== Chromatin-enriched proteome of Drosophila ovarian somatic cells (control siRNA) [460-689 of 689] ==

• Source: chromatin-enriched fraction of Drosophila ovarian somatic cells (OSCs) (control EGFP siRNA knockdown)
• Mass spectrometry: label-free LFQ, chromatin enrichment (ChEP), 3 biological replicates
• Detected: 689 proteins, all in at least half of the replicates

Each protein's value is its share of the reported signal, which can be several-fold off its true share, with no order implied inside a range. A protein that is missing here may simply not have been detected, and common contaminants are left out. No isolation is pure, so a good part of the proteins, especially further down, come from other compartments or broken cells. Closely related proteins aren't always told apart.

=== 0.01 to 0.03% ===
Gene name,Description
Ahcy,Adenosylhomocysteinase
alpha-Cat,Catenin alpha
Arp1,Actin-related protein 1
Atg6,Beclin-1-like protein
baf,Barrier-to-autointegration factor
ball,Nucleosomal histone kinase 1
Bap60,Brahma-associated protein of 60 kDa
beta-PheRS,Phenylalanine--tRNA ligase beta subunit
BicD,Protein bicaudal D
bun,"Protein bunched, class 2/F/G isoform"
cactin,Splicing factor Cactin
Catsup,Protein catecholamines up
CG15099,Protein DOP1 homolog
CG1523,DDB1- and CUL4-associated factor 10 homolog
CG1542,Probable rRNA-processing protein EBP2 homolog
CG1657,Receptor-mediated endocytosis protein 6 homolog
CG3107,"Presequence protease, mitochondrial"
CG32281,tRNA (guanine(37)-N(1))-methyltransferase
CG3430,Mini-chromosome maintenance complex-binding protein
CG43427,Uncharacterized protein CG43427
CG4646,UPF0587 protein CG4646
CG5412,Esterase CG5412
CG5543,Gastrulation defective protein 1 homolog
CG6550,Threonylcarbamoyladenosine tRNA methylthiotransferase
CG6712,Probable ribosome production factor 1
CG7483,Eukaryotic initiation factor 4A-III
CG8414,Polynucleotide 5'-hydroxyl-kinase NOL9
CG9004,Nucleolar MIF4G domain-containing protein 1 homolog
CG9705,Cold shock domain-containing protein CG9705
Chd1,Chromodomain-helicase-DNA-binding protein 1
chico,Insulin receptor substrate 1
Cpsf100,Probable cleavage and polyadenylation specificity factor subunit 2
crn,Protein crooked neck
CysRS,"Cysteine--tRNA ligase, cytoplasmic"
dbe,KRR1 small subunit processome component homolog
dco,Discs overgrown protein kinase
Deaf1,Deformed epidermal autoregulatory factor 1
dos,Protein daughter of sevenless
Dsp1,High mobility group protein DSP1
dx,Protein deltex
Edc3,Enhancer of mRNA-decapping protein 3
egg,Histone-lysine N-methyltransferase eggless
eIF5,Eukaryotic translation initiation factor 5
Elp2,Elongator complex protein 2
Ets97D,DNA-binding protein Ets97D
Flo2,Flotillin-2
fry,Protein furry
fu,Serine/threonine-protein kinase fused
Gpdh1,"Glycerol-3-phosphate dehydrogenase [NAD(+)], cytoplasmic"
hang,Zinc finger protein hangover
hfp,Poly(U)-binding-splicing factor hfp
hook,Protein hook
Hsp23,Heat shock protein 23
Hsp27,Heat shock protein 27
IKKbeta,Inhibitor of nuclear factor kappa-B kinase subunit beta
Ino80,Chromatin-remodeling ATPase INO80
IntS3,Integrator complex subunit 3
jar,Myosin heavy chain 95F
JIL-1,Chromosomal serine/threonine-protein kinase JIL-1
Jra,Transcription factor Jra
jub,LIM domain-containing protein jub
kel,Ring canal kelch protein
key,NF-kappa-B essential modulator
LanB1,Laminin subunit beta-1
LanB2,Laminin subunit gamma-1
ldbr,Lariat debranching enzyme
lola,"Longitudinals lacking protein, isoforms F/I/K/T"
LTV1,Protein LTV1 homolog
Marf,Transmembrane GTPase Marf
Mcad,"Medium-chain specific acyl-CoA dehydrogenase, mitochondrial"
MED17,Mediator of RNA polymerase II transcription subunit 17
MED7,Mediator of RNA polymerase II transcription subunit 7
mEFG1,"Elongation factor G, mitochondrial"
mEFTs,"Elongation factor Ts, mitochondrial"
Mettl3,N(6)-adenosine-methyltransferase MT-A70-like protein
mip120,Protein lin-54 homolog
Mitofilin,MICOS complex subunit Mic60
mle,Dosage compensation regulator mle
Mlf,Myeloid leukemia factor
mof,Histone acetyltransferase MOF
mora,Cysteine and histidine-rich domain-containing protein morgana
mys,Integrin beta-PS
Nasp,Nuclear autoantigenic sperm protein homolog
Nipped-B,Nipped-B protein
Noc3,Nucleolar complex protein 3
noi,Splicing factor 3A subunit 3
Nrt,Neurotactin
NSD,Nuclear receptor binding SET domain protein
Nup214,Nuclear pore complex protein Nup214
Nup54,Probable nucleoporin Nup54
Nup58,Nuclear pore complex protein Nup58
nxf2,Nuclear RNA export factor 2
osa,Trithorax group protein osa
Pfdn5,Probable prefoldin subunit 5
Pgant2,Polypeptide N-acetylgalactosaminyltransferase 2
Pgant5,Polypeptide N-acetylgalactosaminyltransferase 5
Pgant9,Putative polypeptide N-acetylgalactosaminyltransferase 9
pho,Polycomb protein PHO
Pitslre,Serine/threonine-protein kinase PITSLRE
PolD1,DNA polymerase delta catalytic subunit
Pus10,Putative tRNA pseudouridine synthase Pus10
RpL7A,Large ribosomal subunit protein eL8
RpS4,Small ribosomal subunit protein eS4
RpS7,Small ribosomal subunit protein eS7
san,Probable N-acetyltransferase san
Sap47,Synapse-associated protein of 47 kDa
sau,Golgi phosphoprotein 3 homolog sauron
scny,Ubiquitin carboxyl-terminal hydrolase 36
Scsalpha1,"Succinate--CoA ligase [ADP/GDP-forming] subunit alpha, mitochondrial"
Slh,Protein sly1 homolog
slpr,Mitogen-activated protein kinase kinase kinase
sls,Titin
SmF,Small nuclear ribonucleoprotein F
Smn,Survival motor neuron protein
sno,Protein strawberry notch
spen,Protein split ends
sta,Small ribosomal subunit protein uS2
stc,Protein shuttle craft
su(Hw),Zinc finger protein su(Hw)
Su(var)3-7,Protein suppressor of variegation 3-7
Su(z)2,Protein suppressor 2 of zeste
sud1,Prolyl 3-hydroxylase sudestada1
Surf4,Surfeit locus protein 4 homolog
sws,Neuropathy target esterase sws
Sxl,Protein sex-lethal
syd,JNK-interacting protein 3
Taf1,Transcription initiation factor TFIID subunit 1
Taf9,Transcription initiation factor TFIID subunit 9
Tctp,Translationally-controlled tumor protein homolog
Tet,Methylcytosine dioxygenase TET
Tim8,Mitochondrial import inner membrane translocase subunit Tim8
Tm1,"Tropomyosin-1, isoforms 9A/A/B"
Tsr1,Pre-rRNA-processing protein TSR1 homolog
Ufl1,E3 UFM1-protein ligase 1 homolog
Uggt,UDP-glucose:glycoprotein glucosyltransferase
Upf1,Regulator of nonsense transcripts 1 homolog
Usp7,Ubiquitin carboxyl-terminal hydrolase 7
Vha55,V-type proton ATPase subunit B
Vps26,Vacuolar protein sorting-associated protein 26
Vps28,Vacuolar protein sorting-associated protein 28 homolog
Vps60,Charged multivesicular body protein 5
XNP,Transcriptional regulator ATRX homolog
yki,Transcriptional coactivator yorkie
Zasp52,PDZ and LIM domain protein Zasp
zfh1,Zinc finger protein 1

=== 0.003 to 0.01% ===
Gene,Protein
abs,ATP-dependent RNA helicase abstrakt
Ald1,Fructose-bisphosphate aldolase
arm,Armadillo segment polarity protein
Arp6,Actin-related protein 6
Art7,Protein arginine N-methyltransferase 7
bab2,Protein bric-a-brac 2
beg,"Probable malonyl-CoA-acyl carrier protein transacylase, mitochondrial"
bin3,7SK snRNA methylphosphate capping enzyme bin3
boca,LDLR chaperone boca
Btk,Tyrosine-protein kinase Btk
CdGAPr,GTPase-activating protein CdGAPr
Cdk12,Cyclin-dependent kinase 12
Cdk2,Cyclin-dependent kinase 2
CG4622,Zinc finger CCHC domain-containing protein 8 homolog
CG6179,Nitric oxide synthase-interacting protein homolog
CG7065,Uncharacterized protein CG7065
CG7137,Ribosomal RNA-processing protein 8
CG7218,Protein TAPT1 homolog
CG7694,E3 ubiquitin-protein ligase RNF181 homolog
CG8833,G patch domain-containing protein 1 homolog
CG9951,Coiled-coil domain-containing protein 22 homolog
Cisd,CDGSH iron-sulfur domain protein
Cog4,Conserved oligomeric Golgi complex subunit 4
Cog8,Conserved oligomeric Golgi complex subunit 8
Cs1,"Probable citrate synthase, mitochondrial"
CSN4,COP9 signalosome complex subunit 4
CSN6,COP9 signalosome complex subunit 6
CycA,G2/mitotic-specific cyclin-A
CycT,Cyclin-T
eIF2A,Eukaryotic translation initiation factor 2A
eIF3f1,Eukaryotic translation initiation factor 3 subunit F-1
eIF3l,Eukaryotic translation initiation factor 3 subunit L
Elp1,Elongator complex protein 1
Fen1,Flap endonuclease 1
gammaTub23C,Tubulin gamma-1 chain
Glys,Glycogen [starch] synthase
Gos28,Golgi SNAP receptor complex member 1
Hira,Protein HIRA homolog
kz,Probable ATP-dependent RNA helicase kurz
LanA,Laminin subunit alpha
Lis-1,Lissencephaly-1 homolog
mael,Protein maelstrom
mbt,Serine/threonine-protein kinase PAK mbt
mindy3,Ubiquitin carboxyl-terminal hydrolase MINDY-3 homolog
N,Neurogenic locus Notch protein
Nipped-A,Transcription-associated protein 1
Ntmt,Alpha N-terminal protein methyltransferase 1
Orc1,Origin recognition complex subunit 1
Paf-AHalpha,Platelet-activating factor acetylhydrolase IB subunit beta homolog
Pde11,"Dual 3',5'-cyclic-AMP and -GMP phosphodiesterase 11"
Pgi,Glucose-6-phosphate isomerase
Phf5a,PHD finger-like domain-containing protein 5A
Pngl,Peptide-N(4)-(N-acetyl-beta-glucosaminyl)asparagine amidase
PolD2,DNA polymerase delta subunit 2
Polr1B,DNA-directed RNA polymerase I subunit RPA2
PPP4R2r,Serine/threonine-protein phosphatase 4 regulatory subunit 2
Prosalpha5,Proteasome subunit alpha type-5
Prosalpha6,Proteasome subunit alpha type-1
ptc,Protein patched
pum,Maternal protein pumilio
Rep,Rab proteins geranylgeranyltransferase component A
Rlip,RalA-binding protein 1
RNaseZ,"Ribonuclease Z, mitochondrial"
rudhira,Breast carcinoma-amplified sequence 3 homolog
Sec5,Exocyst complex component 2
Set8,Histone-lysine N-methyltransferase Set8
shi,Dynamin
SmD2,Probable small nuclear ribonucleoprotein Sm D2
SNRPG,Probable small nuclear ribonucleoprotein G
Su(z)12,Polycomb protein Su(z)12
Taf2,Transcription initiation factor TFIID subunit 2
Trxr1,"Thioredoxin reductase 1, mitochondrial"
tud,Protein tudor
tws,Protein phosphatase PP2A 55 kDa regulatory subunit
Ubc4,Ubiquitin-conjugating enzyme E2-22 kDa
Ufd1,Ubiquitin fusion degradation protein 1 homolog
Vha13,V-type proton ATPase subunit G
vir,Protein virilizer
wapl,Protein wings apart-like
Wee1,Wee1-like protein kinase
xmas,Protein xmas

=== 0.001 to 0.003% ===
Symbol,Name
cmtr2,Cap-specific mRNA (nucleoside-2'-O-)-methyltransferase 2
Dp,Transcription factor Dp
spt4,Transcription elongation factor SPT4
TfIIB,Transcription initiation factor IIB